Hspa4l – Heat shock 70 kDa protein 4L in Mus musculus (entries 1 to 223 of 447)

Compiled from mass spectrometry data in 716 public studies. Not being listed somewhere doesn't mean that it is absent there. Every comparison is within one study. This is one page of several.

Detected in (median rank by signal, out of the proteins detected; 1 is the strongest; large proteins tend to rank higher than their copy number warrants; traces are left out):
round spermatids: #26 of 6100 (2 studies, 14 to 37)
testis: #28 of 4800 (10 studies, middle half 24 to 64)
cortical astrocytes: #160 of 6500 (1 study)
prefrontal cortex: #160 of 5600 (4 studies, 140 to 230)
ventral tegmental area: #120 of 3200 (1 study)
thalamus: #160 of 5200 (2 studies, 90 to 220)
midbrain: #160 of 5100 (1 study)
sperm: #160 of 4200 (3 studies, 130 to 260)
ML-1 cells: #230 of 7000 (1 study)
retina: #160 of 3000 (16 studies, middle half 63 to 340)
spermatocytes: #320 of 7000 (1 study)
olfactory bulb: #240 of 3600 (3 studies, 200 to 940)
KPK cells: #240 of 3700 (1 study)
neural retina: #320 of 6200 (2 studies, 130 to 510)
forebrain: #280 of 4700 (2 studies)
LLC cells: #300 of 5500 (1 study)
alveolar type 2 cells: #250 of 3700 (1 study)
brain: #280 of 4300 (47 studies, middle half 180 to 470)
NSC-34 cells: #350 of 6300 (1 study)
peripheral nerve: #240 of 2900 (1 study)
cerebral cortex: #320 of 4400 (16 studies, middle half 220 to 620)
corpus callosum: #340 of 5100 (2 studies, 330 to 360)
spinal cord: #280 of 3300 (6 studies, 150 to 540)
striatum: #340 of 4700 (11 studies, middle half 300 to 390)
hypothalamus: #320 of 3900 (9 studies, middle half 270 to 400)
lung fibroblasts: #430 of 7100 (1 study)
hippocampus: #340 of 4100 (46 studies, middle half 250 to 520)
medial forebrain bundle: #220 of 1500 (1 study)
cultured hippocampal neurons: #370 of 4400 (1 study)
brainstem: #410 of 5000 (2 studies, 330 to 480)
late 2-cell embryo: #440 of 5200 (2 studies, 380 to 490)
rod photoreceptors: #200 of 1100 (1 study)
cone photoreceptors: #210 of 1100 (1 study)
nucleus accumbens: #250 of 1700 (4 studies, 170 to 280)
ventral mesencephalon: #240 of 1500 (1 study)
cortical cultures: #420 of 4200 (1 study)
iKras PDAC cells: #470 of 5100 (1 study)
reticulocytes: #290 of 2000 (1 study)
MII oocytes: #400 of 3800 (4 studies, 150 to 560)
late 1-cell embryo: #480 of 5200 (2 studies, 440 to 520)
dentate gyrus: #420 of 3800 (2 studies, 390 to 440)
full-grown oocytes: #380 of 3200 (2 studies, 380 to 390)
cortex: #340 of 2500 (5 studies, 190 to 580)
cerebellum: #400 of 3500 (12 studies, middle half 350 to 610)
cortical cultures (Mus musculus with Human alphaherpesvirus 1): #440 of 4100 (1 study)
lens fiber cells: #330 of 2300 (1 study)
hippocampal graft (Homo sapiens with Mus musculus): #610 of 7600 (1 study)
C2C12 cells: #560 of 6100 (2 studies, 470 to 660)
Purkinje cells: #380 of 2600 (1 study)
caudate putamen: #280 of 1500 (1 study)
germinal vesicle oocytes: #460 of 3800 (2 studies, 460 to 470)
astrocytes: #640 of 6800 (2 studies, 280 to 1000)
mini-oocytes: #610 of 6000 (1 study)
frontal cortex: #520 of 4200 (3 studies, 420 to 930)
NIH-3T3 cells: #550 of 4600 (8 studies, middle half 430 to 700)
cortico-hippocampal neurons: #510 of 3800 (1 study)
8-cell embryo: #370 of 1900 (4 studies, 220 to 590)
1-cell embryo: #390 of 2000 (2 studies, 360 to 410)
pulmonary artery smooth muscle cells: #410 of 2200 (1 study)
spermatogonia: #680 of 5900 (2 studies, 620 to 740)
motor cortex: #400 of 2100 (1 study)
4-cell embryo: #370 of 1700 (4 studies, 220 to 510)
2-cell embryo: #390 of 1800 (2 studies, 370 to 410)
sciatic nerve: #670 of 5500 (6 studies, 200 to 1200)
B16 cells: #680 of 5600 (1 study)
lung adenocarcinoma cells: #690 of 5500 (1 study)
KP-1 cells: #560 of 3600 (1 study)
lymph node T cells: #790 of 7000 (1 study)
MPC3 cells: #480 of 2500 (1 study)
activated CD4+ T cells: #660 of 4600 (2 studies, 460 to 860)
Neuro-2a cells: #810 of 6900 (3 studies, 670 to 1500)
embryo head: #860 of 7400 (1 study)
lung tumor-derived cells: #420 of 1800 (1 study)
hippocampal slice culture: #420 of 1800 (1 study)
diaphragm: #790 of 6100 (1 study)
medial prefrontal cortex: #500 of 2400 (1 study)
dorsal root ganglion: #920 of 7900 (3 studies, 370 to 1300)
mammary tumor cells: #560 of 2700 (1 study)
CLU177 cells: #700 of 4100 (1 study)
spinal cord neural stem cells: #800 of 5400 (1 study)
cortical neurons (Mus musculus with West Nile virus): #770 of 4800 (1 study)
cortical thymic epithelial cells: #600 of 2900 (1 study)
metaphase II oocytes: #450 of 1600 (1 study)
cardiomyocytes: #720 of 3900 (2 studies, 450 to 980)
heart left ventricle: #690 of 3500 (6 studies, 200 to 1300)
AML12 cells: #740 of 4100 (3 studies, 640 to 1000)
morula: #570 of 2400 (4 studies, 320 to 1600)
colon epithelial cells: #890 of 5800 (4 studies, 640 to 1400)
bronchoalveolar lavage fluid: #510 of 1900 (2 studies, 290 to 730)
pancreatic cancer organoids: #840 of 5100 (1 study)
primary neurons: #1100 of 9200 (1 study)
hippocampal neurons: #1000 of 7300 (2 studies, 480 to 1600)
oocytes: #550 of 2000 (8 studies, middle half 400 to 750)
right atrium: #910 of 5500 (2 studies, 620 to 1200)
left atrium: #900 of 5300 (2 studies, 600 to 1200)
pancreatic islets: #950 of 5700 (6 studies, 560 to 1600)
mIMCD-3 cells: #910 of 5100 (2 studies, 820 to 1000)
Th17 cells: #880 of 4600 (2 studies, 370 to 1400)
hippocampal CA pyramidal cell layer: #800 of 3800 (1 study)
pancreatic cancer cells: #1100 of 7100 (1 study)
cochlea: #480 of 1300 (1 study)
small intestine: #1100 of 6000 (2 studies, 800 to 1300)
colon epithelium (Mus musculus with Citrobacter rodentium): #1100 of 6300 (1 study)
lens: #770 of 3100 (2 studies, 680 to 870)
suprachiasmatic nucleus: #540 of 1500 (1 study)
forebrain excitatory neurons: #960 of 4700 (1 study)
brain interstitial fluid: #320 of 510 (1 study)
trachea: #510 of 1300 (1 study)
glomeruli: #1400 of 9700 (1 study)
lung tumor: #1000 of 5000 (2 studies, 620 to 1400)
N9 microglia: #1200 of 6300 (1 study)
heart infarct border zone: #780 of 2900 (1 study)
induced regulatory T cells: #900 of 3800 (1 study)
TtT/GF cells: #650 of 2000 (1 study)
embryonic fibroblasts: #1100 of 5500 (21 studies, middle half 620 to 1600)
C2C12 myotubes: #920 of 3700 (4 studies, 790 to 1700)
C2C12 myoblasts: #630 of 1700 (1 study)
left ventricle: #1100 of 4800 (5 studies, 690 to 1500)
nucleus pulposus: #1000 of 4300 (1 study)
peritoneal mast cells: #1100 of 4700 (1 study)
B16-F10 cells: #1300 of 7400 (1 study)
NCU10K cells: #940 of 3600 (1 study)
fibroblasts: #1300 of 6400 (2 studies, 850 to 1700)
preCFU-E bone marrow progenitors: #1100 of 4400 (1 study)
leukemia stem cells: #1300 of 6100 (2 studies, 1100 to 1400)
intestine: #1400 of 7600 (3 studies, 1100 to 3300)
lung: #1200 of 5700 (19 studies, middle half 720 to 1600)
heart: #1000 of 3900 (29 studies, middle half 600 to 1200)
ovary: #1400 of 6900 (2 studies, 1300 to 1400)
Th2 cells: #1400 of 7200 (2 studies, 1400 to 1500)
podocytes: #1200 of 5500 (2 studies, 700 to 1800)
right ventricle: #1200 of 4900 (3 studies, 720 to 1500)
MIN6 cells: #1300 of 5600 (2 studies, 640 to 1900)
large intestine: #1500 of 7300 (1 study)
E0771 cells: #1300 of 6000 (1 study)
preMegE bone marrow progenitors: #1100 of 4200 (1 study)
circle of Willis: #1100 of 4000 (1 study)
distal colon: #1300 of 6000 (1 study)
dentate gyrus granule cell layer: #1100 of 3700 (1 study)
kidney medullary cells: #1100 of 4200 (1 study)
blood progenitor cells: #1600 of 8300 (1 study)
mixed forebrain culture: #1000 of 3300 (1 study)
thoracic aorta: #1600 of 7900 (1 study)
aortic arch: #740 of 1700 (1 study)
bone marrow neutrophils: #1200 of 4000 (3 studies, 950 to 1400)
neocortex: #1300 of 5100 (1 study)
Ba/F3 cells: #1300 of 4900 (3 studies, 1200 to 1600)
cardiac outflow tract: #1500 of 6200 (1 study)
synovial fluid cells: #1100 of 3100 (1 study)
Pfa1 cells: #1200 of 4100 (1 study)
reprogrammed hepatocytes: #1200 of 3800 (1 study)
muscle satellite cells: #1000 of 2700 (1 study)
paw skin: #1600 of 6900 (2 studies)
spinal cord stem cell cultures: #1400 of 4900 (1 study)
proximal colon: #1500 of 5900 (1 study)
tenocytes: #1600 of 6200 (1 study)
blood basophils: #1200 of 3700 (1 study)
aortic root: #980 of 2400 (1 study)
RAW264.7 cells: #1400 of 5100 (4 studies, 660 to 2400)
neuroblastoma tumor: #1800 of 8200 (2 studies, 1400 to 2300)
alveolar macrophages: #1300 of 4000 (1 study)
thymus: #1800 of 7800 (3 studies, 1000 to 1900)
muscle stem cells: #1600 of 5900 (2 studies, 1300 to 1800)
cerebral microvessels: #980 of 2300 (1 study)
cortical projection neurons: #770 of 1400 (1 study)
GT1-7 cells: #1300 of 3700 (1 study)
MH22a cells: #1600 of 6300 (1 study)
spleen: #1700 of 7000 (10 studies, middle half 1300 to 1900)
brown adipose tissue: #1300 of 3800 (10 studies, middle half 960 to 1500)
ileum: #1600 of 6100 (1 study)
lineage-negative bone marrow cells: #1300 of 4000 (1 study)
pancreatic epithelial cells: #1500 of 5400 (1 study)
brain endothelial cells: #1500 of 4900 (4 studies, 850 to 1700)
naive CD4+ T cells: #1400 of 4500 (1 study)
cortical neurons: #1500 of 5200 (8 studies, middle half 580 to 1700)
kidney: #1600 of 5800 (20 studies, middle half 1100 to 2000)
kidney glomerulus: #2000 of 8800 (1 study)
jejunum: #1800 of 6700 (2 studies, 980 to 2600)
cecum: #1400 of 4200 (1 study)
liver: #1600 of 5200 (65 studies, middle half 1200 to 2100)
Hoxb8-derived macrophages: #1600 of 5100 (2 studies, 860 to 2300)
lung neutrophils: #1400 of 4000 (2 studies, 1200 to 1600)
RIL-175 cells: #990 of 1900 (1 study)
visceral adipose tissue: #1800 of 6300 (2 studies, 980 to 2600)
hepatoma cells: #2100 of 8600 (1 study)
stomach: #2000 of 7700 (3 studies, 1700 to 2400)
Pfa1 embryonic fibroblasts: #1000 of 1900 (1 study)
colon (Mus musculus with Citrobacter rodentium): #1600 of 4700 (1 study)
bone marrow-derived macrophages: #1800 of 6200 (7 studies, 630 to 3100)
peritoneal macrophages: #1900 of 6800 (1 study)
cytotoxic T cells: #1900 of 6600 (5 studies, 1200 to 3400)
colonic mucus: #910 of 1500 (1 study)
intestinal epithelial cells: #2000 of 7300 (1 study)
embryonic cerebral cortex: #1900 of 6200 (2 studies, 1700 to 2000)
T cells: #2000 of 6800 (2 studies, 960 to 3000)
intestinal crypts: #1500 of 3800 (2 studies, 900 to 2100)
CD4+ T cells: #2100 of 7100 (7 studies, 770 to 4300)
sublingual gland: #1600 of 3900 (1 study)
epididymal white adipose tissue: #1900 of 5500 (4 studies, 850 to 2500)
peritoneal exudate cells: #1800 of 4700 (1 study)
oocytes and preimplantation embryos: #1300 of 2600 (1 study)
spinal cord macrophages: #2300 of 8400 (1 study)
retinal progenitor cells: #1800 of 4700 (1 study)
submandibular gland: #1600 of 3900 (1 study)
activated splenocytes: #1800 of 5000 (1 study)
subcutaneous adipose tissue: #2100 of 6200 (2 studies, 1300 to 2900)
neural progenitor cells: #1800 of 4600 (2 studies, 1300 to 2300)
blood plasma: #1300 of 2400 (1 study)
CD8+ T cells: #2200 of 6800 (10 studies, middle half 1500 to 3000)
abscess interface (Mus musculus with Staphylococcus aureus): #1300 of 2200 (1 study)
intestinal organoids: #2000 of 5300 (2 studies, 1400 to 2600)
cancer-associated fibroblasts: #2000 of 5500 (1 study)
fetal liver HSPCs: #1700 of 3800 (1 study)
MEF cells: #2000 of 5100 (1 study)
Hepa 1-6 cells: #2500 of 7800 (1 study)
LM3 cells: #2100 of 5800 (1 study)
type II pneumocytes: #1100 of 1600 (1 study)
mast cells: #2300 of 6600 (1 study)
primary myoblasts: #2000 of 5000 (2 studies, 1600 to 2400)
macrophages: #2100 of 5500 (2 studies, 1600 to 2600)
natural killer cells: #1900 of 4600 (2 studies, 1700 to 2200)
small intestine epithelium: #1900 of 4200 (2 studies, 1300 to 2400)
adipose tissue: #2300 of 6500 (1 study)